## alp11 (Cell polarity protein alp11) in Schizosaccharomyces pombe

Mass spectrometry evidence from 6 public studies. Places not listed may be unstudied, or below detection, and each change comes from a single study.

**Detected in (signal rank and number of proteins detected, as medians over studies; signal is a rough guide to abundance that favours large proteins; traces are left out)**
  cultured cells: no. 670 of 1800 (4 studies, 360 to 1200)

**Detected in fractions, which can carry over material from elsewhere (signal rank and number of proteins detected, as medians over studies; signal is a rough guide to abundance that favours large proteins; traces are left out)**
  cultured cells, culture medium: no. 300 of 2800 (1 study)

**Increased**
  fission yeast p41-nmt1:slp1 cells grown in EMM | thiamine (4 h, slp1 repression) vs 0 h | 1.7x (n=4)
  fission yeast p41-nmt1:slp1 cells grown in EMM | thiamine (5 h, slp1 repression) vs 0 h | 1.9x (n=4)
  fission yeast p41-nmt1:slp1 cells grown in EMM | thiamine (6 h, slp1 repression) vs 0 h | 1.9x (n=4)
  Schizosaccharomyces pombe whole-cell lysates | phosphate-free medium for 12 h vs before starvation | 1.4x
  Schizosaccharomyces pombe whole-cell lysates | phosphate-free medium for 24 h vs before starvation | 1.5x

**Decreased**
  culture medium of Schizosaccharomyces pombe cells grown in defined synthetic medium for 12 h | phosphate starvation for 12 h vs phosphate-replete medium | 2.3x (n=3)